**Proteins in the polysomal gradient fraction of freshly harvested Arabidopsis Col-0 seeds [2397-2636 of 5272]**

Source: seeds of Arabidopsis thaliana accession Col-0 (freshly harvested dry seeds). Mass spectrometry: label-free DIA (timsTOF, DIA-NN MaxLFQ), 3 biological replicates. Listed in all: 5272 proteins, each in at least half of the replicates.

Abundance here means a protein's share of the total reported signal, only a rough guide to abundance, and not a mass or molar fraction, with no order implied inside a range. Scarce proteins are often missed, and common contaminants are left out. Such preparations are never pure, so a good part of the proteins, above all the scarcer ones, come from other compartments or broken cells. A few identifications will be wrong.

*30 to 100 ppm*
ABC1K1 Protein ACTIVITY OF BC1 COMPLEX KINASE 1, chloroplastic | annotated in: plastid and chloroplast
ABCG34 ABC transporter G family member 34 | annotated in: membrane
ABR AT3g02480/F16B3_11
ACBP4 Acyl-CoA-binding domain-containing protein 4 | annotated in: cytoplasm
ACLB-2 ATP-citrate synthase beta chain protein 2 | annotated in: cytoplasm and cytosol
ADS2 Delta-9 acyl-lipid desaturase 2 | annotated in: endoplasmic reticulum
AGD9 Probable ADP-ribosylation factor GTPase-activating protein AGD9
AGT1 Serine--glyoxylate aminotransferase | annotated in: peroxisome
AHA6 ATPase 6, plasma membrane-type | annotated in: membrane
AHL13 AT-hook motif nuclear-localized protein 13 | annotated in: nucleus
ALA3 Phospholipid-transporting ATPase 3 | annotated in: Golgi and endoplasmic reticulum
ALDH10A8 Aminoaldehyde dehydrogenase ALDH10A8, chloroplastic | annotated in: cytoplasm and plastid
ANU7 Embryo defective 2737
AP22.27 PQ-loop repeat family protein / transmembrane family protein
ARID5 AT-rich interactive domain-containing protein 5 | annotated in: nucleus
ARPN Basic blue protein | annotated in: secreted and extracellular space
ASN3 Asparagine synthetase [glutamine-hydrolyzing] 3
At1g01500 Uncharacterized protein At1g01500 | annotated in: membrane
At1g01800 AT1G01800 protein
At1g18610 F25I16.5 protein
At1g21670 DPP6 amino-terminal domain protein
At1g22600 Late embryogenesis abundant protein (LEA) family protein
At1g26750 Small ribosomal subunit protein mS23
At1g29040 50S ribosomal protein L34
At1g29530 At1g29530
At1g29980 Uncharacterized protein T1P2.9
At1g44820 At1g44820
At1g64710 Alcohol dehydrogenase-like 4 | annotated in: cytoplasm
At1g70570 Anthranilate phosphoribosyltransferase
At1g75420 Glycosyltransferase
At1g77060 Carboxyvinyl-carboxyphosphonate phosphorylmutase, chloroplastic | annotated in: plastid and chloroplast
At1g78140 Uncharacterized methyltransferase At1g78140, chloroplastic | annotated in: plastid and chloroplast
At1g78780 Pathogenesis-related family protein
At2g18340 Late embryogenesis abundant domain-containing protein / LEA domain-containing protein
At2g20940 At2g20940
At2g27260 At2g27260/F12K2.16
At2g40313 Autophagy-like protein
At2g43780 Cytochrome oxidase assembly protein
At3g01380 GPI ethanolamine phosphate transferase 1
At3g01790 At1g01640
At3g02770 Putative 4-hydroxy-4-methyl-2-oxoglutarate aldolase 1
At3g10200 Probable methyltransferase PMT6 | annotated in: endoplasmic reticulum
At3g12860 Nucleolar protein 56
At3g17900 AT3g17900/MEB5_12
At3g21600 Senescence/dehydration-associated protein-like protein
At3g23180 HR-like lesion-inducing protein
At3g27230 At3g27230
At3g46100 Histidine--tRNA ligase, chloroplastic/mitochondrial | annotated in: plastid and chloroplast
At3g46920 Kinase superfamily with octicosapeptide/Phox/Bem1p domain-containing protein
At3g51580 Transmembrane protein
At3g54440 beta-galactosidase
At4g03020 LEC14B homolog
At4g14600 Bet1-like protein At4g14600 | annotated in: Golgi and endoplasmic reticulum
At4g34480 Glucan endo-1,3-beta-glucosidase 7 | annotated in: secreted and cell wall
At4g35240 DNA-directed RNA polymerase subunit beta, putative (DUF630 and DUF632)
At4g39680 SAP domain-containing protein
At5g03795 Probable glycosyltransferase At5g03795 | annotated in: Golgi
At5g05210 AT5g05210/K2A11_8
At5g09300 2-oxoisovalerate dehydrogenase subunit alpha 2, mitochondrial | annotated in: mitochondrion
At5g16590 Probable inactive receptor kinase At5g16590 | annotated in: cell membrane
At5g19050 Alpha/beta-Hydrolases superfamily protein
At5g42220 AT5g42220/K5J14_2
At5g45020 AT5g45020/K21C13_21
At5g48960 HAD-superfamily hydrolase, subfamily IG, 5'-nucleotidase
At5g49210 AT5g49210/K21P3_8
At5g49555 Pyridine nucleotide-disulfide oxidoreductase domain-containing protein 2
At5g52190 At5g52190
At5g52410 Oxidoreductase/transition metal ion-binding protein
At5g60760 P-loop NTPase domain-containing protein LPA1 homolog 1
At5g64970 Probable mitochondrial adenine nucleotide transporter BTL3 | annotated in: mitochondrion
ATTIM21L-1 Import inner membrane translocase subunit
BCCP2 Biotin carboxyl carrier protein of acetyl-CoA carboxylase 2, chloroplastic | annotated in: plastid and chloroplast
BGAL10 Beta-galactosidase 10 | annotated in: secreted and extracellular space
BOU Mitochondrial carnitine/acylcarnitine carrier-like protein | annotated in: mitochondrion
BSL1 Serine/threonine-protein phosphatase BSL1 | annotated in: nucleus
BXL3 Beta-D-xylosidase 3 | annotated in: secreted and extracellular space
CATHB3 Cathepsin B-like protease 3 | annotated in: vacuole
CCC1 Cation-chloride cotransporter 1 | annotated in: membrane
CCZ1A Vacuolar fusion protein CCZ1 homolog A | annotated in: endosome and prevacuolar compartment
CENH3 Histone H3-like centromeric protein CENH3 | annotated in: chromosome and centromere
CIA1 Protein CIA1 | annotated in: nucleus and cytoplasm
CLC-D Chloride channel protein CLC-d | annotated in: membrane
CLH1 Chlorophyllase-1 | annotated in: cytoplasm and cytosol
CLPP3 ATP-dependent Clp protease proteolytic subunit 3, chloroplastic | annotated in: plastid and chloroplast
COAD Phosphopantetheine adenylyltransferase | annotated in: cytoplasm
COQ3 Ubiquinone biosynthesis O-methyltransferase, mitochondrial | annotated in: mitochondrion
COQ6 Ubiquinone biosynthesis monooxygenase COQ6, mitochondrial
CRWN1 Protein CROWDED NUCLEI 1 | annotated in: nucleus and nucleoplasm
CSN4 COP9 signalosome complex subunit 4 | annotated in: cytoplasm and nucleus
CYP19-3 Peptidyl-prolyl cis-trans isomerase CYP19-3 | annotated in: cytoplasm
CYP37 Peptidyl-prolyl cis-trans isomerase CYP37, chloroplastic | annotated in: plastid and chloroplast
CYP38 Peptidyl-prolyl cis-trans isomerase CYP38, chloroplastic | annotated in: plastid and chloroplast
CYP71B5 Cytochrome P450 71B5 | annotated in: membrane
CYTB5-B Cytochrome b5 isoform B | annotated in: endoplasmic reticulum
DAPF Diaminopimelate epimerase, chloroplastic | annotated in: plastid and chloroplast
DEK1 DEK domain-containing chromatin-associated protein 1 | annotated in: nucleus and nucleolus
DL4070W Uncharacterized protein
DPMS1 Dolichol-phosphate mannosyltransferase subunit 1 | annotated in: endoplasmic reticulum
DSP4 Phosphoglucan phosphatase DSP4, chloroplastic | annotated in: plastid and chloroplast
DTX12 Protein DETOXIFICATION 12 | annotated in: membrane
EGY3 Probable zinc metallopeptidase EGY3, chloroplastic | annotated in: plastid and chloroplast
EIF(ISO)4G2 Eukaryotic translation initiation factor isoform 4G-2
EIN2 Ethylene-insensitive protein 2 | annotated in: endoplasmic reticulum and nucleus
EMB2765 P-loop containing nucleoside triphosphate hydrolases superfamily protein
EPSPS 3-phosphoshikimate 1-carboxyvinyltransferase
ETFA Electron transfer flavoprotein subunit alpha, mitochondrial | annotated in: mitochondrion
EXPB1 Expansin-B1 | annotated in: secreted and cell wall
F21F14.40 AT3g61870/F21F14_40
F21O3.19 2Fe-2S ferredoxin-like superfamily protein
FAH Fumarylacetoacetase
FK Delta(14)-sterol reductase | annotated in: membrane
FLK Flowering locus K homology domain | annotated in: nucleus and cytoplasm
FTSHI4 Probable inactive ATP-dependent zinc metalloprotease FTSHI 4, chloroplastic | annotated in: plastid and chloroplast
G6PD2 Glucose-6-phosphate 1-dehydrogenase 2, chloroplastic | annotated in: plastid and chloroplast
G6PD4 Inactive glucose-6-phosphate 1-dehydrogenase 4, chloroplastic | annotated in: plastid and chloroplast
GALS1 Galactan beta-1,4-galactosyltransferase GALS1 | annotated in: Golgi
GAPCP2/GAPCP1 Glyceraldehyde-3-phosphate dehydrogenase GAPCP2, chloroplastic | annotated in: plastid and chloroplast
GAUT9 Probable galacturonosyltransferase 9 | annotated in: Golgi
gene1000 Gene1000 protein
GEP Probable glutamyl endopeptidase, chloroplastic | annotated in: plastid and chloroplast
GHR1 LRR receptor-like serine/threonine-protein kinase GHR1 | annotated in: cell membrane
GLDP2 Glycine dehydrogenase (decarboxylating) 2, mitochondrial | annotated in: mitochondrion
GLO3/GLO4 Peroxisomal (S)-2-hydroxyacid oxidase GLO3 | annotated in: peroxisome
GLY1 Glycerol-3-phosphate dehydrogenase [NAD(+)] 2, chloroplastic | annotated in: plastid and chloroplast
GPT UDP-N-acetylglucosamine--dolichyl-phosphate N-acetylglucosaminephosphotransferase
GSTF8 Glutathione S-transferase F8, chloroplastic | annotated in: plastid and chloroplast
HLP Large ribosomal subunit protein uL14mz | annotated in: mitochondrion
HMT-2 Homocysteine S-methyltransferase 2
HMT3 Homocysteine S-methyltransferase 3
HOP1 Hsp70-Hsp90 organizing protein 1 | annotated in: cytoplasm and nucleus
HSP15.7 15.7 kDa heat shock protein, peroxisomal | annotated in: peroxisome
HSP70-3 Heat shock 70 kDa protein 3 | annotated in: cytoplasm and nucleus
HST1 Protein HASTY 1 | annotated in: nucleus
IDH1 Isocitrate dehydrogenase [NAD] regulatory subunit 1, mitochondrial | annotated in: mitochondrion
ILL1 IAA-amino acid hydrolase ILR1-like 1 | annotated in: endoplasmic reticulum
ILP1 F20D23.9 protein
ISPD 2-C-methyl-D-erythritol 4-phosphate cytidylyltransferase, chloroplastic | annotated in: plastid and chloroplast
IVD Isovaleryl-CoA dehydrogenase, mitochondrial | annotated in: mitochondrion
KAT5 3-ketoacyl-CoA thiolase 5, peroxisomal | annotated in: peroxisome
KEA1 K(+) efflux antiporter 1, chloroplastic | annotated in: plastid and chloroplast
KEU SNARE-interacting protein KEULE | annotated in: cytoplasm and membrane
LCKB2 Sphingoid long-chain bases kinase 2, mitochondrial | annotated in: mitochondrion
LCV2 Protein LIKE COV 2 | annotated in: membrane
LCYB Lycopene beta/epsilon cyclase protein
LHT1 Lysine histidine transporter 1 | annotated in: cell membrane
LIF2 Heterogeneous nuclear ribonucleoprotein Q | annotated in: nucleus and cytoplasm
LKR/SDH Alpha-aminoadipic semialdehyde synthase | annotated in: cytoplasm
LON2 Lon protease homolog 2, peroxisomal | annotated in: peroxisome
LPR2 Multicopper oxidase LPR2 | annotated in: endoplasmic reticulum
LSF1 Phosphoglucan phosphatase LSF1, chloroplastic | annotated in: plastid and chloroplast
MAH20.14 Calcium-binding EF hand family protein
MBD11 Methyl-CpG-binding domain-containing protein 11 | annotated in: nucleus
MED13 Mediator of RNA polymerase II transcription subunit 13 | annotated in: nucleus
MET1 Protein MET1, chloroplastic | annotated in: plastid and chloroplast
MNS3 Mannosyl-oligosaccharide 1,2-alpha-mannosidase MNS3 | annotated in: Golgi
MSRB2 Peptide methionine sulfoxide reductase B2, chloroplastic | annotated in: plastid and chloroplast
MTHFR2 Methylenetetrahydrofolate reductase (NADH) 2
MTP1 Metal tolerance protein 1 | annotated in: vacuole
MUA22.12 Major facilitator superfamily protein
MUD21.12 Ribosomal protein L25/Gln-tRNA synthetase, anti-codon-binding domain-containing protein
MUF9.21 RING/U-box superfamily protein
NAA25 N-terminal acetyltransferase B complex auxiliary subunit NAA25 | annotated in: cytoplasm
NBP35 Cytosolic Fe-S cluster assembly factor NBP35 | annotated in: cytoplasm
NFD3 Small ribosomal subunit protein uS11m | annotated in: mitochondrion
NODGS Nodulin/glutamine synthase-like protein
NPF5.14 Protein NRT1/ PTR FAMILY 5.14 | annotated in: membrane
NPU ATP-dependent helicase/deoxyribonuclease subunit B
NQR ARP protein (REF)
NTMC2T6.1 C2 domain-containing protein At1g53590 | annotated in: membrane
NUP107 Nuclear pore complex protein NUP107 | annotated in: nucleus and nuclear pore complex
NUP205 Nuclear pore complex protein NUP205 | annotated in: nucleus and nuclear pore complex
OASB Cysteine synthase, chloroplastic/chromoplastic | annotated in: plastid and chloroplast
OFUT31 O-fucosyltransferase 31 | annotated in: membrane
OSCA2.5 Hyperosmolality-gated Ca2+ permeable channel 2.5 | annotated in: membrane
P4H2 Prolyl 4-hydroxylase 2 | annotated in: endoplasmic reticulum and Golgi
P4H7 Probable prolyl 4-hydroxylase 7 | annotated in: endoplasmic reticulum
P58IPK DnaJ protein P58IPK homolog | annotated in: endoplasmic reticulum
PAGR Protein PECTIC ARABINOGALACTAN SYNTHESIS-RELATED | annotated in: Golgi
PAT13 Probable protein S-acyltransferase 13 | annotated in: cell membrane and cytoplasmic vesicle membrane
PCP-LIKE Small nuclear ribonucleoprotein E
PDIL5-4 Protein disulfide-isomerase 5-4 | annotated in: membrane
PDX12 Pyridoxal 5'-phosphate synthase-like subunit PDX1.2 | annotated in: cytoplasm
PHYE Phytochrome E
PIP2-1 Aquaporin PIP2-1 | annotated in: cell membrane
PLPZETA2 Phospholipase D zeta 2
PME51 Probable pectinesterase/pectinesterase inhibitor 51 | annotated in: secreted and cell wall
PPA6 Soluble inorganic pyrophosphatase 6, chloroplastic | annotated in: plastid and chloroplast
PRP31 U4/U6 small nuclear ribonucleoprotein Prp31 homolog | annotated in: nucleus and cajal body
PSAE1 Photosystem I reaction center subunit IV A, chloroplastic | annotated in: plastid and chloroplast
PSAT2 Phosphoserine aminotransferase 2, chloroplastic | annotated in: plastid and chloroplast
PSBO2 Oxygen-evolving enhancer protein 1-2, chloroplastic | annotated in: plastid and chloroplast
PTI11 PTI1-like tyrosine-protein kinase 1 | annotated in: cell membrane
PUB1 Probable ubiquitin conjugation factor E4 | annotated in: cytoplasm and nucleus
PUMP2 Mitochondrial uncoupling protein 2 | annotated in: mitochondrion
PXM16 Insulin-degrading enzyme-like 1, peroxisomal | annotated in: peroxisome
RABA5B Ras-related protein RABA5b | annotated in: cell membrane
RECA DNA repair protein recA homolog 1, chloroplastic | annotated in: plastid and chloroplast
RER1B Protein RER1B | annotated in: membrane
RGP4 Probable UDP-arabinopyranose mutase 4 | annotated in: cytoplasm and cytosol
RPAC43 DNA-directed RNA polymerases I and III subunit RPAC1
rpoB DNA-directed RNA polymerase subunit beta | annotated in: plastid and chloroplast
RPS16-2 Small ribosomal subunit protein bS16m/bS16c | annotated in: mitochondrion and plastid
RPS29A Small ribosomal subunit protein uS14z/uS14y/uS14x
rps8 Small ribosomal subunit protein uS8c | annotated in: plastid and chloroplast
RWA3 Protein REDUCED WALL ACETYLATION 3 | annotated in: Golgi
SAC7 Phosphoinositide phosphatase SAC7 | annotated in: endoplasmic reticulum and cytoplasmic vesicle membrane
SBT1.6 Subtilisin-like protease SBT1.6
SE Serrate RNA effector molecule | annotated in: nucleus
SELO Selenoprotein O
SGR1/SGR2 Magnesium dechelatase SGR1, chloroplastic | annotated in: plastid and chloroplast
SGT1B Protein SGT1 homolog B | annotated in: cytoplasm and nucleus
SHM3 Serine hydroxymethyltransferase 3, chloroplastic | annotated in: plastid and chloroplast
SKD1 Protein SUPPRESSOR OF K(+) TRANSPORT GROWTH DEFECT 1 | annotated in: cytoplasm and nucleus
SKS1 Monocopper oxidase-like protein SKS1 | annotated in: cell membrane
SNX1 Sorting nexin 1 | annotated in: cytoplasm and endosome membrane
SNX2A Sorting nexin 2A | annotated in: cytoplasm and endosome membrane
SPMS Spermine synthase
SPPL1 Signal peptide peptidase-like 1 | annotated in: endosome membrane
SPT6 Transcription elongation factor SPT6 homolog | annotated in: nucleus
STR10 Rhodanese-like domain-containing protein 10 | annotated in: membrane
SUR1 S-alkyl-thiohydroximate lyase SUR1
SYP52 Syntaxin-52 | annotated in: Golgi and prevacuolar compartment membrane
T22E16.90 glucan endo-1,3-beta-D-glucosidase
T5N23_120 Dentin sialophosphoprotein-like protein
TIC56 Protein TIC 56, chloroplastic | annotated in: plastid and chloroplast
TIM9 Mitochondrial import inner membrane translocase subunit TIM9 | annotated in: mitochondrion
TOM1 Tobamovirus multiplication protein 1 | annotated in: vacuole
TPR4 Topless-related protein 4 | annotated in: nucleus
TWD40-1 Transducin/WD40 repeat-like superfamily protein
UGT71B8 UDP-glycosyltransferase 71B8
UGT89B1 Flavonol 3-O-glucosyltransferase UGT89B1
UKL2 Uridine/cytidine kinase UKL1, chloroplastic | annotated in: plastid and chloroplast
UPP Uracil phosphoribosyltransferase, chloroplastic | annotated in: plastid and chloroplast
UXS3 UDP-glucuronic acid decarboxylase 3 | annotated in: cytoplasm
VHA-F V-type proton ATPase subunit F | annotated in: vacuole
VIP3 WD repeat-containing protein VIP3 | annotated in: nucleus and cytoplasm
WDR26 WD repeat-containing protein 26 homolog | annotated in: cytoplasm
XI-2 Myosin-6 | annotated in: cytoplasm
ZFWD1 Zinc finger CCCH domain-containing protein 48
ZW10 Centromere/kinetochore protein zw10 homolog | annotated in: cytoplasm and cytoskeleton